== PP_1190, DUF1456 family protein in Pseudomonas putida ==

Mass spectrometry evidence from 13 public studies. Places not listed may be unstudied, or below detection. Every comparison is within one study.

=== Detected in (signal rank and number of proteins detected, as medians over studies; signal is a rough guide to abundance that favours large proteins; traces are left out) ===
cultured cells; rank 920 of 2000 (13 studies, middle half 820 to 1100)

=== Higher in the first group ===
CRISPRi PP_0368+PP_0751+PP_0812 vs control strain, in Pseudomonas putida KT2440 CRISPRi strains engineered for isoprenol production: 2.4x (n=3)
CRISPRi PP_0368+PP_0751+PP_0813 vs control strain, in Pseudomonas putida KT2440 CRISPRi strains engineered for isoprenol production: 2.6x (n=3)
CRISPRi PP_0368+PP_0751+PP_4189 vs control strain, in Pseudomonas putida KT2440 CRISPRi strains engineered for isoprenol production: 3x (n=3)
CRISPRi PP_0368+PP_0812+PP_0814 vs control strain, in Pseudomonas putida KT2440 CRISPRi strains engineered for isoprenol production: 2.7x (n=3); this study has 3 more such comparisons

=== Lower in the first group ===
acetate vs glucose as carbon source, in Pseudomonas putida KT2440 wild-type strain cultures: 3.6x (n=3)
CRISPRi PP_0751+PP_4191 vs control strain, in Pseudomonas putida KT2440 CRISPRi strains engineered for isoprenol production: 2.4x (n=3)
CRISPRi PP_0812+PP_0813 vs control strain, in Pseudomonas putida KT2440 CRISPRi strains engineered for isoprenol production: 2.2x (n=3)